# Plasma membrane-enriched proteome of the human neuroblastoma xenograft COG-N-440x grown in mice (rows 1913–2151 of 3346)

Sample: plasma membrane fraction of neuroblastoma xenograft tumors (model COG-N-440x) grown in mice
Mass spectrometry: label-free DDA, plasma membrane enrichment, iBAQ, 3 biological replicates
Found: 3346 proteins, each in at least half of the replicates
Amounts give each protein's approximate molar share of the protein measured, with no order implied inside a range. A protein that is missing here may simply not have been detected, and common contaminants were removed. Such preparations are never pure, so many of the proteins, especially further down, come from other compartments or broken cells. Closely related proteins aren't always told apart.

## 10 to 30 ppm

| gene | protein name | annotated in |
| --- | --- | --- |
| ABCA3 | Phospholipid-transporting ATPase ABCA3 | endosome and multivesicular body membrane |
| ABCF1 | ATP-binding cassette sub-family F member 1 | cytoplasm and nucleus |
| ABHD17C | Alpha/beta hydrolase domain-containing protein 17C | recycling endosome membrane and cell projection |
| ACAD9 | Complex I assembly factor ACAD9, mitochondrial | mitochondrion |
| ACP1 | Low molecular weight phosphotyrosine protein phosphatase | cytoplasm |
| ACP2 | Lysosomal acid phosphatase | lysosome |
| ADCY7 | Adenylate cyclase type 7 | membrane |
| AFDN | Afadin | cell junction and adherens junction |
| AIP | AH receptor-interacting protein | cytoplasm |
| ALDH1B1 | Aldehyde dehydrogenase X, mitochondrial | mitochondrion |
| AMFR | E3 ubiquitin-protein ligase AMFR | endoplasmic reticulum |
| ANKLE2 | Ankyrin repeat and LEM domain-containing protein 2 | endoplasmic reticulum |
| ARL13B | ADP-ribosylation factor-like protein 13B | cell projection and cilium membrane |
| ATG4B | Cysteine protease ATG4B | cytoplasm and cytosol |
| ATP6V0A2 | V-type proton ATPase 116 kDa subunit a 2 | cell membrane and endosome membrane |
| BCS1L | Mitochondrial chaperone BCS1 | mitochondrion |
| BMPR1A | Bone morphogenetic protein receptor type-1A | cell membrane and cell surface |
| BPGM | Bisphosphoglycerate mutase |  |
| BROX | BRO1 domain-containing protein BROX | nucleus |
| BTN2A1 | Butyrophilin subfamily 2 member A1 | membrane |
| CABLES1 | CDK5 and ABL1 enzyme substrate 1 | nucleus and cytoplasm |
| CACNA2D2 | Voltage-dependent calcium channel subunit alpha-2/delta-2 | membrane |
| CAPNS1 | Calpain small subunit 1 | cytoplasm and cell membrane |
| CAPRIN1 | Caprin-1 | cytoplasm and cytoplasmic ribonucleoprotein granule |
| CCDC28B | Coiled-coil domain-containing protein 28B | cytoplasm and cytoskeleton |
| CCDC51 | Mitochondrial potassium channel | mitochondrion |
| CCDC85C | Coiled-coil domain-containing protein 85C | cell junction and tight junction |
| CDH7 | Cadherin-7 | cell membrane |
| CENPV | Centromere protein V | chromosome and centromere |
| CHID1 | Chitinase domain-containing protein 1 | secreted and lysosome |
| CHMP3 | Charged multivesicular body protein 3 | cytoplasm and cytosol |
| CHODL | Chondrolectin | cytoplasm and membrane |
| CLCN3 | H(+)/Cl(-) exchange transporter 3 | early endosome membrane and late endosome membrane |
| CLCN4 | H(+)/Cl(-) exchange transporter 4 | early endosome membrane and late endosome membrane |
| CLCN7 | H(+)/Cl(-) exchange transporter 7 | lysosome |
| CLNS1A | Methylosome subunit pICln | cytoplasm and cytosol |
| CLVS2 | Clavesin-2 | Golgi and cytoplasmic vesicle |
| CMIP | C-Maf-inducing protein | nucleus and cytoplasm |
| CNN3 | Calponin-3 |  |
| CNNM4 | Metal transporter CNNM4 | cell membrane |
| CNTNAP2 | Contactin-associated protein-like 2 | membrane and cell projection |
| COLGALT1 | Procollagen galactosyltransferase 1 | endoplasmic reticulum |
| COPG2 | Coatomer subunit gamma-2 | cytoplasm and cytosol |
| COPS5 | COP9 signalosome complex subunit 5 | cytoplasm and cytosol |
| COX20 | Cytochrome c oxidase assembly protein COX20, mitochondrial | mitochondrion |
| CPSF3 | Cleavage and polyadenylation specificity factor subunit 3 | nucleus |
| CSNK2A2 | Casein kinase II subunit alpha' | nucleus and cytoplasm |
| CUL1 | Cullin-1 |  |
| CUL3 | Cullin-3 | nucleus and Golgi |
| CUL5 | Cullin-5 | nucleus |
| CYBB | NADPH oxidase 2 | cell membrane |
| CYFIP1 | Cytoplasmic FMR1-interacting protein 1 | cytoplasm and perinuclear region |
| DAAM1 | Disheveled-associated activator of morphogenesis 1 | cytoplasm and cytoskeleton |
| DAG1 | Dystroglycan 1 | secreted and extracellular space |
| DAZAP1 | DAZ-associated protein 1 | cytoplasm and nucleus |
| DBNL | Drebrin-like protein | cytoplasm and cytoskeleton |
| DNAJC3 | DnaJ homolog subfamily C member 3 | endoplasmic reticulum |
| EFR3B | Protein EFR3 homolog B | cell membrane and cytoplasm |
| EI24 | Etoposide-induced protein 2.4 homolog | nucleus and cytoplasm |
| EIF2A | Eukaryotic translation initiation factor 2A |  |
| EIF2B4 | Translation initiation factor eIF2B subunit delta | cytoplasm and cytosol |
| EIF2B5 | Translation initiation factor eIF2B subunit epsilon | cytoplasm and cytosol |
| ELP1 | Elongator complex protein 1 | cytoplasm and nucleus |
| EMC10 | ER membrane protein complex subunit 10 | endoplasmic reticulum and secreted |
| EMILIN1 | EMILIN-1 | secreted and extracellular space |
| EML4 | Echinoderm microtubule-associated protein-like 4 | cytoplasm and cytoskeleton |
| EPB41L1 | Band 4.1-like protein 1 | cytoplasm and cytoskeleton |
| EWSR1 | RNA-binding protein EWS | nucleus and cytoplasm |
| EXOSC3 | Exosome complex component RRP40 | cytoplasm and nucleus |
| EXOSC5 | Exosome complex component RRP46 | nucleus and nucleolus |
| EXOSC9 | Exosome complex component RRP45 | cytoplasm and nucleus |
| FAIM2 | Protein lifeguard 2 | cell membrane and membrane raft |
| FAM20B | Glycosaminoglycan xylosylkinase | Golgi |
| FAM234A | Protein FAM234A | membrane |
| FAM234B | Protein FAM234B | membrane and Golgi |
| FAM3C | Protein FAM3C | secreted and cytoplasmic vesicle |
| FBL | rRNA 2'-O-methyltransferase fibrillarin | nucleus and nucleolus |
| FNTA | Protein farnesyltransferase/geranylgeranyltransferase type-1 subunit alpha |  |
| FRMD5 | FERM domain-containing protein 5 | membrane and cell junction |
| FUBP1 | Far upstream element-binding protein 1 | nucleus |
| GABRA3 | Gamma-aminobutyric acid receptor subunit alpha-3 | postsynaptic cell membrane and cell membrane |
| GAMT | Guanidinoacetate N-methyltransferase |  |
| GATD3 | Glutamine amidotransferase-like class 1 domain-containing protein 3, mitochondrial | mitochondrion |
| GBA1 | Lysosomal acid glucosylceramidase | lysosome |
| GFPT1 | Glutamine--fructose-6-phosphate aminotransferase [isomerizing] 1 |  |
| GGT7 | Glutathione hydrolase 7 | membrane |
| GIT1 | ARF GTPase-activating protein GIT1 | cytoplasm and synapse |
| GLB1 | Beta-galactosidase | lysosome and cytoplasm |
| GMPR2 | GMP reductase 2 |  |
| GNL3 | Guanine nucleotide-binding protein-like 3 | nucleus and nucleolus |
| GOLM2 | Protein GOLM2 | membrane |
| GPR107 | Protein GPR107 | cell membrane and Golgi |
| GRK6 | G protein-coupled receptor kinase 6 | membrane |
| GTPBP1 | GTP-binding protein 1 | cytoplasm |
| HAX1 | HCLS1-associated protein X-1 | mitochondrion and endoplasmic reticulum |
| HMGCS1 | Hydroxymethylglutaryl-CoA synthase, cytoplasmic | cytoplasm |
| HNRNPH3 | Heterogeneous nuclear ribonucleoprotein H3 | nucleus |
| HPF1 | Histone PARylation factor 1 | chromosome and nucleus |
| HSP90AB4P | Putative heat shock protein HSP 90-beta 4 | cytoplasm |
| HUWE1 | E3 ubiquitin-protein ligase HUWE1 | cytoplasm and nucleus |
| IFIT5 | Interferon-induced protein with tetratricopeptide repeats 5 | cell projection and ruffle membrane |
| IGF1R | Insulin-like growth factor 1 receptor | cell membrane |
| IPO4 | Importin-4 | cytoplasm and nucleus |
| IQGAP1 | Ras GTPase-activating-like protein IQGAP1 | cell membrane and nucleus |
| ITGB5 | Integrin beta-5 | cell membrane |
| ITM2C | Integral membrane protein 2C | lysosome and cell membrane |
| JPT2 | Jupiter microtubule associated homolog 2 | cytoplasm and nucleus |
| KCTD16 | BTB/POZ domain-containing protein KCTD16 | presynaptic cell membrane and postsynaptic cell membrane |
| KHSRP | Far upstream element-binding protein 2 | nucleus and cytoplasm |
| KIF26A | Kinesin-like protein KIF26A | cytoplasm and cytoskeleton |
| KLC4 | Kinesin light chain 4 | cytoplasm and cytoskeleton |
| KPNA3 | Importin subunit alpha-4 | cytoplasm and nucleus |
| LAMB1 | Laminin subunit beta-1 | secreted and extracellular space |
| LASP1 | LIM and SH3 domain protein 1 | cytoplasm and cell cortex |
| LPCAT3 | Lysophospholipid acyltransferase 5 | endoplasmic reticulum |
| LRRC1 | Leucine-rich repeat-containing protein 1 | cytoplasm and membrane |
| LSM1 | U6 snRNA-associated Sm-like protein LSm1 | cytoplasm and p-body |
| LSM12 | Protein LSM12 | cytoplasm |
| LYAR | Cell growth-regulating nucleolar protein | nucleus and nucleolus |
| LZIC | Protein LZIC |  |
| MACROD1 | ADP-ribose glycohydrolase MACROD1 | nucleus |
| MAGT1 | Dolichyl-diphosphooligosaccharide--protein glycosyltransferase subunit MAGT1 | cell membrane and endoplasmic reticulum |
| MANEAL | Glycoprotein endo-alpha-1,2-mannosidase-like protein | Golgi |
| MAP2K1 | Dual specificity mitogen-activated protein kinase kinase 1 | cytoplasm and cytoskeleton |
| MARCHF5 | E3 ubiquitin-protein ligase MARCHF5 | mitochondrion and endoplasmic reticulum |
| MAVS | Mitochondrial antiviral-signaling protein | mitochondrion and peroxisome |
| MCC | Colorectal mutant cancer protein | cell membrane and cell projection |
| MCMBP | Mini-chromosome maintenance complex-binding protein | nucleus |
| MCTS1 | Malignant T-cell-amplified sequence 1 | cytoplasm |
| MCU | Calcium uniporter protein, mitochondrial | mitochondrion |
| MFHAS1 | Malignant fibrous histiocytoma-amplified sequence 1 | cytoplasm |
| MFN1 | Mitofusin-1 | mitochondrion and cytoplasm |
| MFSD6 | Major facilitator superfamily domain-containing protein 6 | membrane |
| MGMT | Methylated-DNA--protein-cysteine methyltransferase | nucleus |
| MIA2 | Melanoma inhibitory activity protein 2 | endoplasmic reticulum |
| MOB1A/MOB1B | MOB kinase activator 1A |  |
| MPV17 | Mitochondrial inner membrane protein Mpv17 | mitochondrion |
| MRE11 | Double-strand break repair protein MRE11 | nucleus and chromosome |
| MRPL53 | Large ribosomal subunit protein mL53 | mitochondrion |
| MSH2 | DNA mismatch repair protein Msh2 | nucleus and chromosome |
| MT-ND4 | NADH-ubiquinone oxidoreductase chain 4 | mitochondrion |
| MTARC1 | Mitochondrial amidoxime-reducing component 1 | mitochondrion and membrane |
| MYL9 | Myosin regulatory light polypeptide 9 | cytoplasm and cytoskeleton |
| NDC1 | Nucleoporin NDC1 | nucleus and nuclear pore complex |
| NDUFA11 | NADH dehydrogenase [ubiquinone] 1 alpha subcomplex subunit 11 | mitochondrion |
| NEGR1 | Neuronal growth regulator 1 | cell membrane |
| NELFB | Negative elongation factor B | nucleus |
| NELL2 | Protein kinase C-binding protein NELL2 | secreted |
| NFXL1 | NF-X1-type zinc finger protein NFXL1 | membrane |
| NIT2 | Omega-amidase NIT2 | cytoplasm |
| NMT1 | Glycylpeptide N-tetradecanoyltransferase 1 | cytoplasm and cytosol |
| NRSN2 | Neurensin-2 | membrane |
| NT5C | 5'(3')-deoxyribonucleotidase, cytosolic type | cytoplasm |
| NUCB2 | Nucleobindin-2 | Golgi and membrane |
| NUDT16 | U8 snoRNA-decapping enzyme | nucleus and nucleoplasm |
| NUP35 | Nucleoporin NUP35 | nucleus and nuclear pore complex |
| PCBD1 | Pterin-4-alpha-carbinolamine dehydratase | cytoplasm and nucleus |
| PCDH1 | Protocadherin-1 | cell junction and cell membrane |
| PCNP | PEST proteolytic signal-containing nuclear protein | nucleus |
| PCYT1A | Choline-phosphate cytidylyltransferase A | cytoplasm and cytosol |
| PDCD4 | Programmed cell death protein 4 | nucleus and cytoplasm |
| PFKL | ATP-dependent 6-phosphofructokinase, liver type | cytoplasm |
| PICALM | Phosphatidylinositol-binding clathrin assembly protein | cell membrane and membrane |
| PIN4 | Peptidyl-prolyl cis-trans isomerase NIMA-interacting 4 | nucleus and nucleolus |
| PIP4K2B | Phosphatidylinositol 5-phosphate 4-kinase type-2 beta | endoplasmic reticulum and cell membrane |
| PMVK | Phosphomevalonate kinase | cytoplasm and cytosol |
| POLR2J3/POLR2J2/POLR2J | DNA-directed RNA polymerase II subunit RPB11-b2 | nucleus |
| PPP1R14B | Protein phosphatase 1 regulatory subunit 14B | cytoplasm |
| PPP2R1B | Serine/threonine-protein phosphatase 2A 65 kDa regulatory subunit A beta isoform |  |
| PRCP | Lysosomal Pro-X carboxypeptidase | lysosome |
| PRKAR2B | cAMP-dependent protein kinase type II-beta regulatory subunit | cytoplasm and cell membrane |
| PRPF8 | Pre-mRNA-processing-splicing factor 8 | nucleus |
| PSMD10 | 26S proteasome non-ATPase regulatory subunit 10 | cytoplasm and nucleus |
| PTPN11 | Tyrosine-protein phosphatase non-receptor type 11 | cytoplasm and nucleus |
| PTPN23 | Tyrosine-protein phosphatase non-receptor type 23 | nucleus and cytoplasm |
| RAB24 | Ras-related protein Rab-24 | cytoplasm and cytosol |
| RAB33B | Ras-related protein Rab-33B | Golgi and preautophagosomal structure membrane |
| RAB3GAP2 | Rab3 GTPase-activating protein non-catalytic subunit | cytoplasm and endoplasmic reticulum |
| RANGAP1 | Ran GTPase-activating protein 1 | cytoplasm and nucleus |
| RDH14 | Retinol dehydrogenase 14 |  |
| REEP1 | Receptor expression-enhancing protein 1 | membrane and mitochondrion |
| RFC5 | Replication factor C subunit 5 | nucleus |
| RFT1 | Man(5)GlcNAc(2)-PP-dolichol translocation protein RFT1 | endoplasmic reticulum |
| RHOQ | Rho-related GTP-binding protein RhoQ | cytoplasm and cell membrane |
| RNF167 | E3 ubiquitin-protein ligase RNF167 | lysosome and endosome membrane |
| RNPEP | Aminopeptidase B | secreted |
| RTN4R | Reticulon-4 receptor | cell membrane and membrane raft |
| RUNDC3A | RUN domain-containing protein 3A |  |
| SEC11C | Signal peptidase complex catalytic subunit SEC11C | endoplasmic reticulum |
| SEC61A2 | Protein transport protein Sec61 subunit alpha isoform 2 | endoplasmic reticulum |
| SEPTIN5 | Septin-5 | cytoplasm and cytoskeleton |
| SERPING1 | Plasma protease C1 inhibitor | secreted |
| SF3B1 | Splicing factor 3B subunit 1 | nucleus |
| SF3B6 | Splicing factor 3B subunit 6 | nucleus |
| SFT2D2 | Vesicle transport protein SFT2B | membrane |
| SH3GLB1 | Endophilin-B1 | cytoplasm and Golgi |
| SLC1A1 | Excitatory amino acid transporter 3 | cell membrane and apical cell membrane |
| SLC35A4 | SLC35A4 upstream open reading frame protein | mitochondrion |
| SLC38A9 | Neutral amino acid transporter 9 | lysosome and late endosome membrane |
| SLC9A6 | Sodium/hydrogen exchanger 6 | endosome membrane and recycling endosome membrane |
| SLIRP | SRA stem-loop-interacting RNA-binding protein, mitochondrial | mitochondrion and nucleus |
| SLITRK4 | SLIT and NTRK-like protein 4 | membrane and cell membrane |
| SMARCB1 | SWI/SNF-related matrix-associated actin-dependent regulator of chromatin subfamily B member 1 | nucleus |
| SNX12 | Sorting nexin-12 | membrane |
| SNX5 | Sorting nexin-5 | endosome and early endosome |
| SPC25 | Kinetochore protein Spc25 | nucleus and chromosome |
| SRP54 | Signal recognition particle subunit SRP54 | nucleus and cytoplasm |
| SRSF2/SRSF8 | Serine/arginine-rich splicing factor 2 | nucleus and nucleoplasm |
| STARD3 | StAR-related lipid transfer protein 3 | late endosome membrane |
| STK16 | Serine/threonine-protein kinase 16 | cytoplasm and perinuclear region |
| STRN | Striatin | cytoplasm and membrane |
| SUGT1 | Protein SGT1 homolog | cytoplasm and nucleus |
| SUMO1 | Small ubiquitin-related modifier 1 | nucleus and cytoplasm |
| SUN2 | SUN domain-containing protein 2 | nucleus and endosome membrane |
| SUPT16H | FACT complex subunit SPT16 | nucleus and chromosome |
| TARDBP | TAR DNA-binding protein 43 | nucleus and cytoplasm |
| TBCB | Tubulin-folding cofactor B | cytoplasm and cytoskeleton |
| TCF25 | Ribosome quality control complex subunit TCF25 | nucleus and cytoplasm |
| TIMM44 | Mitochondrial import inner membrane translocase subunit TIM44 | mitochondrion |
| TMA16 | Translation machinery-associated protein 16 | nucleus |
| TMEM11 | Transmembrane protein 11, mitochondrial | mitochondrion |
| TMEM68 | DGAT1/2-independent enzyme synthesizing storage lipids | endoplasmic reticulum |
| TMEM70 | Transmembrane protein 70, mitochondrial | mitochondrion |
| TOP1 | DNA topoisomerase 1 | nucleus and nucleolus |
| TPP1 | Tripeptidyl-peptidase 1 | lysosome and melanosome |
| TSPAN13 | Tetraspanin-13 | membrane |
| TUBB2A | Tubulin beta-2A chain | cytoplasm and cytoskeleton |
| TXNRD1 | Thioredoxin reductase 1, cytoplasmic | cytoplasm and nucleus |
| UBAC2 | Ubiquitin-associated domain-containing protein 2 | endoplasmic reticulum |
| UBE2Q1 | Ubiquitin-conjugating enzyme E2 Q1 | nucleus and cell projection |
| UBE2T | Ubiquitin-conjugating enzyme E2 T | nucleus |
| UBQLN2 | Ubiquilin-2 | cytoplasm and nucleus |
| UBXN7 | UBX domain-containing protein 7 | nucleus |
| VMA22 | Vacuolar ATPase assembly protein VMA22 | endosome and lysosome |
| VPS25 | Vacuolar protein-sorting-associated protein 25 | cytoplasm and endosome membrane |
| WDR82 | WD repeat-containing protein 82 | nucleus and chromosome |
| XKR7 | XK-related protein 7 | cell membrane |
| XPO7 | Exportin-7 | cytoplasm and nucleus |
| YIPF4 | Protein YIPF4 | Golgi |